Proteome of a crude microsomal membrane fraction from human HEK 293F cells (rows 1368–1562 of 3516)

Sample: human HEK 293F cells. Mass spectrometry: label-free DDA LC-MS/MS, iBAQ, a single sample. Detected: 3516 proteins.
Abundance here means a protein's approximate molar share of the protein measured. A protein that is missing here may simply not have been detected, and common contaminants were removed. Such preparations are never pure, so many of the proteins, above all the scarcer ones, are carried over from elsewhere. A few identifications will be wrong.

| gene name | protein id | description | share (ppm) | known location |
| --- | --- | --- | --- | --- |
| ERGIC1 | Q969X5 | Endoplasmic reticulum-Golgi intermediate compartment protein 1 | 72 | endoplasmic reticulum and Golgi |
| MPZL1 | O95297 | Myelin protein zero-like protein 1 | 72 | membrane |
| RBM4/RBM4B | Q9BWF3 | RNA-binding protein 4 | 72 | nucleus and nucleolus |
| SFXN2 | Q96NB2 | Sideroflexin-2 | 72 | mitochondrion |
| ATP6V1H | Q9UI12 | V-type proton ATPase subunit H | 72 | cytoplasmic vesicle and clathrin-coated vesicle membrane |
| CHCHD6 | Q9BRQ6 | MICOS complex subunit MIC25 | 71 | mitochondrion |
| PLSCR1 | O15162 | Phospholipid scramblase 1 | 71 | cell membrane and nucleus |
| RNASEH2B | Q5TBB1 | Ribonuclease H2 subunit B | 71 | nucleus |
| STIM1 | Q13586 | Stromal interaction molecule 1 | 71 | cell membrane and endoplasmic reticulum |
| MARCHF5 | Q9NX47 | E3 ubiquitin-protein ligase MARCHF5 | 71 | mitochondrion and endoplasmic reticulum |
| CHP1 | Q99653 | Calcineurin B homologous protein 1 | 71 | nucleus and cytoplasm |
| PRKRA | O75569 | Interferon-inducible double-stranded RNA-dependent protein kinase activator A | 71 | cytoplasm and perinuclear region |
| NPC1 | O15118 | NPC intracellular cholesterol transporter 1 | 71 | late endosome membrane and lysosome |
| FAHD2A | Q96GK7 | Oxaloacetate tautomerase FAHD2A, mitochondrial | 71 | mitochondrion |
| CAMK2D | Q13557 | Calcium/calmodulin-dependent protein kinase type II subunit delta | 71 | cell membrane and sarcolemma |
| DNASE2 | O00115 | Deoxyribonuclease-2-alpha | 71 | lysosome |
| PICALM | Q13492 | Phosphatidylinositol-binding clathrin assembly protein | 70 | cell membrane and membrane |
| HMGA2 | P52926 | High mobility group protein HMGI-C | 70 | nucleus |
| BOLA3 | Q53S33 | BolA-like protein 3 | 70 | mitochondrion |
| TEX264 | Q9Y6I9 | Testis-expressed protein 264 | 70 | endoplasmic reticulum and cytoplasmic vesicle |
| UBE2M | P61081 | NEDD8-conjugating enzyme Ubc12 | 70 |  |
| RMDN3 | Q96TC7 | Regulator of microtubule dynamics protein 3 | 70 | mitochondrion and cytoplasm |
| HDHD3 | Q9BSH5 | Haloacid dehalogenase-like hydrolase domain-containing protein 3 | 70 |  |
| SLC7A5 | Q01650 | Large neutral amino acids transporter small subunit 1 | 70 | apical cell membrane and cell membrane |
| DNAJA2 | O60884 | DnaJ homolog subfamily A member 2 | 70 | membrane |
| NDC1 | Q9BTX1 | Nucleoporin NDC1 | 70 | nucleus and nuclear pore complex |
| MICU1 | Q9BPX6 | Calcium uptake protein 1, mitochondrial | 69 | mitochondrion |
| EIF5 | P55010 | Eukaryotic translation initiation factor 5 | 69 | cytoplasm |
| ERAP1 | Q9NZ08 | Endoplasmic reticulum aminopeptidase 1 | 69 | endoplasmic reticulum |
| RAE1 | P78406 | mRNA export factor RAE1 | 69 | cytoplasm and nucleus |
| WARS2 | Q9UGM6 | Tryptophan--tRNA ligase, mitochondrial | 69 | mitochondrion |
| UBE2V1 | Q13404 | Ubiquitin-conjugating enzyme E2 variant 1 | 69 | nucleus |
| BAK1 | Q16611 | Bcl-2 homologous antagonist/killer | 69 | mitochondrion |
| STK26 | Q9P289 | Serine/threonine-protein kinase 26 | 68 | cytoplasm and Golgi |
| ATP6V0C | P27449 | V-type proton ATPase 16 kDa proteolipid subunit c | 68 | cytoplasmic vesicle and clathrin-coated vesicle membrane |
| PTGES2 | Q9H7Z7 | Prostaglandin E synthase 2 | 68 | Golgi and cytoplasm |
| AKAP1 | Q92667 | A-kinase anchor protein 1, mitochondrial | 68 | mitochondrion |
| TARS1 | P26639 | Threonine--tRNA ligase 1, cytoplasmic | 68 | cytoplasm |
| PFN2 | P35080 | Profilin-2 | 68 | cytoplasm and cytoskeleton |
| API5 | Q9BZZ5 | Apoptosis inhibitor 5 | 68 | nucleus and cytoplasm |
| AP3S1 | Q92572 | AP-3 complex subunit sigma-1 | 68 | Golgi and cytoplasmic vesicle membrane |
| DYNLL2/DYNLL1 | Q96FJ2 | Dynein light chain 2, cytoplasmic | 68 | cytoplasm and cytoskeleton |
| GTPBP10 | A4D1E9 | GTP-binding protein 10 | 68 | nucleus and nucleolus |
| H0YC42 | H0YC42 | Tumor protein D52 | 68 |  |
| EXTL2 | Q9UBQ6 | Exostosin-like 2 | 67 | endoplasmic reticulum and secreted |
| FKBP7 | Q9Y680 | Peptidyl-prolyl cis-trans isomerase FKBP7 | 67 | endoplasmic reticulum |
| MIA3 | Q5JRA6 | Transport and Golgi organization protein 1 homolog | 67 | endoplasmic reticulum |
| CYFIP2 | Q96F07 | Cytoplasmic FMR1-interacting protein 2 | 67 | cytoplasm and nucleus |
| MCU | Q8NE86 | Calcium uniporter protein, mitochondrial | 67 | mitochondrion |
| EEF1A2 | Q05639 | Elongation factor 1-alpha 2 | 67 | endoplasmic reticulum |
| CERS6 | Q6ZMG9 | Ceramide synthase 6 | 67 | endoplasmic reticulum |
| ATL3 | Q6DD88 | Atlastin-3 | 67 | endoplasmic reticulum |
| CAPZA2 | P47755 | F-actin-capping protein subunit alpha-2 | 67 |  |
| POMGNT2 | Q8NAT1 | Protein O-linked-mannose beta-1,4-N-acetylglucosaminyltransferase 2 | 67 | endoplasmic reticulum |
| HAGH | Q16775 | Hydroxyacylglutathione hydrolase, mitochondrial | 67 | mitochondrion and cytoplasm |
| NAA50 | Q9GZZ1 | N-alpha-acetyltransferase 50 | 66 | cytoplasm and nucleus |
| TM9SF2 | Q99805 | Transmembrane 9 superfamily member 2 | 66 | endosome membrane and Golgi |
| AUP1 | Q9Y679 | Lipid droplet-regulating VLDL assembly factor AUP1 | 66 | endoplasmic reticulum and lipid droplet |
| PDE12 | Q6L8Q7 | 2',5'-phosphodiesterase 12 | 66 | mitochondrion |
| H1-0 | P07305 | Histone H1.0 | 66 | nucleus and chromosome |
| NXF1 | Q9UBU9 | Nuclear RNA export factor 1 | 66 | nucleus and nucleoplasm |
| SMARCA5 | O60264 | SWI/SNF-related matrix-associated actin-dependent regulator of chromatin subfamily A member 5 | 66 | nucleus and chromosome |
| ATP6AP2 | O75787 | Renin receptor | 66 | endoplasmic reticulum and lysosome |
| TMX4 | Q9H1E5 | Thioredoxin-related transmembrane protein 4 | 66 | nucleus and endoplasmic reticulum |
| DNAJC8 | O75937 | DnaJ homolog subfamily C member 8 | 66 | nucleus |
| SLC37A4 | O43826 | Glucose-6-phosphate exchanger SLC37A4 | 66 | endoplasmic reticulum |
| PDCD6 | O75340 | Programmed cell death protein 6 | 65 | endoplasmic reticulum and cytoplasmic vesicle |
| RHOC | P08134 | Rho-related GTP-binding protein RhoC | 65 | cell membrane and cleavage furrow |
| MIX23 | Q4VC31 | Protein MIX23 | 65 |  |
| MAP4 | P27816 | Microtubule-associated protein 4 | 65 | cytoplasm and cytoskeleton |
| GOLIM4 | O00461 | Golgi integral membrane protein 4 | 65 | Golgi and endosome membrane |
| NAA10 | P41227 | N-alpha-acetyltransferase 10 | 64 | cytoplasm and nucleus |
| GXYLT1 | Q4G148 | Glucoside xylosyltransferase 1 | 64 | membrane |
| NUBPL | Q8TB37 | Iron-sulfur cluster transfer protein NUBPL | 64 | mitochondrion |
| VKORC1L1 | Q8N0U8 | Vitamin K epoxide reductase complex subunit 1-like protein 1 | 64 | endoplasmic reticulum |
| DDT/DDTL | P30046 | D-dopachrome decarboxylase | 64 | cytoplasm |
| SEC13 | P55735 | Protein SEC13 homolog | 64 | cytoplasmic vesicle and copii-coated vesicle membrane |
| TMEM41A | Q96HV5 | Transmembrane protein 41A | 64 | membrane |
| MYO1C | O00159 | Unconventional myosin-Ic | 64 | cytoplasm and nucleus |
| RTN4 | Q9NQC3 | Reticulon-4 | 64 | endoplasmic reticulum and cell membrane |
| UBE2I | P63279 | SUMO-conjugating enzyme UBC9 | 64 | nucleus and cytoplasm |
| ACTN1 | P12814 | Alpha-actinin-1 | 64 | cytoplasm and cytoskeleton |
| PIGT | Q969N2 | GPI-anchor transamidase component PIGT | 64 | endoplasmic reticulum |
| UBE2A | P49459 | Ubiquitin-conjugating enzyme E2 A | 64 | late endosome and lysosome |
| ISCU | Q9H1K1 | Iron-sulfur cluster assembly enzyme ISCU | 64 | mitochondrion and cytoplasm |
| SCCPDH | Q8NBX0 | Saccharopine dehydrogenase-like oxidoreductase | 64 |  |
| USP10 | Q14694 | Ubiquitin carboxyl-terminal hydrolase 10 | 64 | cytoplasm and nucleus |
| CPNE3 | O75131 | Copine-3 | 64 | nucleus and cytoplasm |
| DYNC1I2 | Q13409 | Cytoplasmic dynein 1 intermediate chain 2 | 63 | cytoplasm and cytoskeleton |
| MMGT1 | Q8N4V1 | ER membrane protein complex subunit 5 | 63 | endoplasmic reticulum and Golgi |
| UFSP2 | Q9NUQ7 | Ufm1-specific protease 2 | 63 | endoplasmic reticulum and cytoplasm |
| BCL2L13 | Q9BXK5 | Bcl-2-like protein 13 | 63 | mitochondrion and nucleus |
| MOV10 | Q9HCE1 | Helicase MOV-10 | 63 | cytoplasm and p-body |
| MAN1A2 | O60476 | Mannosyl-oligosaccharide 1,2-alpha-mannosidase IB | 63 | Golgi |
| RFC2 | P35250 | Replication factor C subunit 2 | 63 | nucleus |
| GPAA1 | O43292 | GPI-anchor transamidase component GPAA1 | 63 | endoplasmic reticulum |
| PIGU | Q9H490 | GPI-anchor transamidase component PIGU | 62 | endoplasmic reticulum |
| MRPL17 | Q9NRX2 | Large ribosomal subunit protein bL17m | 62 | mitochondrion |
| DENND10/DENND10P1 | Q8TCE6 | DENN domain-containing protein 10 | 62 | late endosome |
| RDH14 | Q9HBH5 | Retinol dehydrogenase 14 | 62 |  |
| DIABLO | Q9NR28 | Diablo IAP-binding mitochondrial protein | 61 | mitochondrion and cytoplasm |
| CDKAL1 | Q5VV42 | Threonylcarbamoyladenosine tRNA methylthiotransferase | 61 | endoplasmic reticulum |
| JPT1 | Q9UK76 | Jupiter microtubule associated homolog 1 | 61 | nucleus and cytoplasm |
| CDS2 | O95674 | Phosphatidate cytidylyltransferase 2 | 61 | endoplasmic reticulum |
| MRPL46 | Q9H2W6 | Large ribosomal subunit protein mL46 | 61 | mitochondrion |
| RDH13 | Q8NBN7 | Retinol dehydrogenase 13 | 61 | mitochondrion |
| LSM12 | Q3MHD2 | Protein LSM12 | 61 | cytoplasm |
| TXLNA | P40222 | Alpha-taxilin | 61 |  |
| HSP90AB4P | Q58FF6 | Putative heat shock protein HSP 90-beta 4 | 61 | cytoplasm |
| APP | P05067 | Amyloid-beta precursor protein | 61 | cell membrane and membrane |
| PDCD6IP | Q8WUM4 | Programmed cell death 6-interacting protein | 61 | cytoplasm and cytosol |
| CKAP5 | Q14008 | Cytoskeleton-associated protein 5 | 61 | cytoplasm and cytoskeleton |
| ERGIC2 | Q96RQ1 | Endoplasmic reticulum-Golgi intermediate compartment protein 2 | 61 | endoplasmic reticulum and Golgi |
| PTPMT1 | Q8WUK0 | Phosphatidylglycerophosphatase and protein-tyrosine phosphatase 1 | 61 | mitochondrion |
| AFDN | P55196 | Afadin | 60 | cell junction and adherens junction |
| FADS2 | O95864 | Acyl-CoA 6-desaturase | 60 | endoplasmic reticulum |
| GNA13 | Q14344 | Guanine nucleotide-binding protein subunit alpha-13 | 60 | cell membrane and melanosome |
| UPF1 | Q92900 | Regulator of nonsense transcripts 1 | 60 | cytoplasm and p-body |
| TOP1 | P11387 | DNA topoisomerase 1 | 60 | nucleus and nucleolus |
| FAM177A1 | Q8N128 | Protein FAM177A1 | 60 |  |
| PSMB4 | P28070 | Proteasome subunit beta type-4 | 60 | cytoplasm and nucleus |
| RRAGC/RRAGD | Q9HB90 | Ras-related GTP-binding protein C | 60 | cytoplasm and nucleus |
| MPI | P34949 | Mannose-6-phosphate isomerase | 60 | cytoplasm |
| COTL1 | Q14019 | Coactosin-like protein | 60 | cytoplasm and cytoskeleton |
| DYNLRB1 | Q9NP97 | Dynein light chain roadblock-type 1 | 60 | cytoplasm and cytoskeleton |
| SCARB1 | Q8WTV0 | Scavenger receptor class B member 1 | 60 | cell membrane and membrane |
| FDXR | P22570 | NADPH:adrenodoxin oxidoreductase, mitochondrial | 60 | mitochondrion |
| ETFDH | Q16134 | Electron transfer flavoprotein-ubiquinone oxidoreductase, mitochondrial | 60 | mitochondrion |
| NECAP1 | Q8NC96 | Adaptin ear-binding coat-associated protein 1 | 59 | cytoplasmic vesicle and clathrin-coated vesicle membrane |
| NUP205 | Q92621 | Nuclear pore complex protein Nup205 | 59 | nucleus and nuclear pore complex |
| MAP4K4 | O95819 | Mitogen-activated protein kinase kinase kinase kinase 4 | 59 | cytoplasm |
| PPP2CA/PPP2CB | P67775 | Serine/threonine-protein phosphatase 2A catalytic subunit alpha isoform | 59 | cytoplasm and nucleus |
| SEC31A | O94979 | Protein transport protein Sec31A | 59 | cytoplasm and cytoplasmic vesicle |
| TMEM11 | P17152 | Transmembrane protein 11, mitochondrial | 59 | mitochondrion |
| ALG5 | Q9Y673 | Dolichyl-phosphate beta-glucosyltransferase | 59 | endoplasmic reticulum |
| SNRNP200 | O75643 | U5 small nuclear ribonucleoprotein 200 kDa helicase | 59 | nucleus |
| TRABD | Q9H4I3 | TraB domain-containing protein | 59 |  |
| DNAJB12 | Q9NXW2 | DnaJ homolog subfamily B member 12 | 59 | endoplasmic reticulum and nucleus |
| P3H4 | Q92791 | Endoplasmic reticulum protein SC65 | 59 | endoplasmic reticulum |
| YIF1B | Q5BJH7 | Protein YIF1B | 59 | endoplasmic reticulum and Golgi |
| HSD17B11 | Q8NBQ5 | Estradiol 17-beta-dehydrogenase 11 | 58 | endoplasmic reticulum and lipid droplet |
| POLRMT | O00411 | DNA-directed RNA polymerase, mitochondrial | 58 | mitochondrion |
| MCFD2 | Q8NI22 | Multiple coagulation factor deficiency protein 2 | 58 | endoplasmic reticulum and Golgi |
| DHFR | P00374 | Dihydrofolate reductase | 58 | mitochondrion and cytoplasm |
| TXNDC15 | Q96J42 | Thioredoxin domain-containing protein 15 | 58 | cell projection and cilium membrane |
| CCDC134 | Q9H6E4 | Coiled-coil domain-containing protein 134 | 58 | endoplasmic reticulum and secreted |
| LAMC1 | P11047 | Laminin subunit gamma-1 | 58 | secreted and extracellular space |
| TPM3 | A0A087WWU8 | Tropomyosin 3 | 58 |  |
| CAND1 | Q86VP6 | Cullin-associated NEDD8-dissociated protein 1 | 58 | cytoplasm and nucleus |
| LYPLA1 | O75608 | Acyl-protein thioesterase 1 | 58 | cytoplasm and cell membrane |
| EPB41 | P11171 | Protein 4.1 | 57 | cytoplasm and cytoskeleton |
| AP3B1 | O00203 | AP-3 complex subunit beta-1 | 57 | cytoplasmic vesicle and clathrin-coated vesicle membrane |
| RRAGA/RRAGB | Q7L523 | Ras-related GTP-binding protein A | 57 | cytoplasm and nucleus |
| ACTR1A | P61163 | Alpha-centractin | 57 | cytoplasm and cytoskeleton |
| ZW10 | O43264 | Centromere/kinetochore protein zw10 homolog | 57 | cytoplasm and endoplasmic reticulum |
| DTD1 | Q8TEA8 | D-aminoacyl-tRNA deacylase 1 | 57 | nucleus and cytoplasm |
| SNX2 | O60749 | Sorting nexin-2 | 56 | early endosome membrane and cell projection |
| PTGFRN | Q9P2B2 | Prostaglandin F2 receptor negative regulator | 56 | endoplasmic reticulum and Golgi |
| GAP43 | P17677 | Neuromodulin | 56 | cell membrane and cell projection |
| SLC27A4 | Q6P1M0 | Long-chain fatty acid transport protein 4 | 56 | endoplasmic reticulum |
| ELMOD2 | Q8IZ81 | ELMO domain-containing protein 2 | 56 |  |
| PRPF8 | Q6P2Q9 | Pre-mRNA-processing-splicing factor 8 | 56 | nucleus |
| COL18A1 | P39060 | Collagen alpha-1(XVIII) chain | 56 | secreted and extracellular space |
| MAN1B1 | Q9UKM7 | Endoplasmic reticulum mannosyl-oligosaccharide 1,2-alpha-mannosidase | 56 | endoplasmic reticulum |
| FIBP | O43427 | Acidic fibroblast growth factor intracellular-binding protein | 56 | nucleus and endomembrane system |
| RETREG3 | Q86VR2 | Reticulophagy regulator 3 | 56 | endoplasmic reticulum |
| TM7SF2 | O76062 | Delta(14)-sterol reductase TM7SF2 | 56 | microsome membrane and endoplasmic reticulum |
| COX20 | Q5RI15 | Cytochrome c oxidase assembly protein COX20, mitochondrial | 56 | mitochondrion |
| PPP1CB | P62140 | Serine/threonine-protein phosphatase PP1-beta catalytic subunit | 56 | cytoplasm and nucleus |
| TAF15 | Q92804 | TATA-binding protein-associated factor 2N | 56 | nucleus and cytoplasm |
| BAG2 | O95816 | BAG family molecular chaperone regulator 2 | 55 |  |
| SFXN4 | Q6P4A7 | Sideroflexin-4 | 55 | mitochondrion |
| CTSC | P53634 | Dipeptidyl peptidase 1 | 55 | lysosome |
| MTX3 | Q5HYI7 | Metaxin-3 | 55 | mitochondrion |
| MAN2B1 | O00754 | Lysosomal alpha-mannosidase | 55 | lysosome |
| ENDOD1 | O94919 | Endonuclease domain-containing 1 protein | 55 | secreted |
| PLPBP | O94903 | Pyridoxal phosphate homeostasis protein | 55 |  |
| LARP4 | Q71RC2 | La-related protein 4 | 55 | cytoplasm and stress granule |
| PEX14 | O75381 | Peroxisomal membrane protein PEX14 | 55 | peroxisome |
| FECH | P22830 | Ferrochelatase, mitochondrial | 55 | mitochondrion |
| LSM8 | O95777 | U6 snRNA-associated Sm-like protein LSm8 | 54 | nucleus |
| NME6 | O75414 | Nucleoside diphosphate kinase 6 | 54 |  |
| RBBP4 | Q09028 | Histone-binding protein RBBP4 | 54 | nucleus and chromosome |
| PSIP1 | O75475 | PC4 and SFRS1-interacting protein | 54 | nucleus |
| GPX8 | Q8TED1 | Probable glutathione peroxidase 8 | 54 | membrane |
| MAZ | P56270 | Myc-associated zinc finger protein | 54 | nucleus |
| TOP2A | P11388 | DNA topoisomerase 2-alpha | 54 | cytoplasm and nucleus |
| LCLAT1 | Q6UWP7 | Lysocardiolipin acyltransferase 1 | 54 | endoplasmic reticulum |
| LYPLAL1 | Q5VWZ2 | Lysophospholipase-like protein 1 | 54 | cytoplasm and cytosol |
| MRPL42 | Q9Y6G3 | Large ribosomal subunit protein mL42 | 54 | mitochondrion |
| MRPL28 | Q13084 | Large ribosomal subunit protein bL28m | 54 | mitochondrion |
| TMEM70 | Q9BUB7 | Transmembrane protein 70, mitochondrial | 54 | mitochondrion |
| IDH1 | O75874 | Isocitrate dehydrogenase [NADP] cytoplasmic | 54 | cytoplasm and cytosol |
| RAB12 | Q6IQ22 | Ras-related protein Rab-12 | 53 | recycling endosome membrane and lysosome |
| CBR1 | P16152 | Carbonyl reductase [NADPH] 1 | 53 | cytoplasm |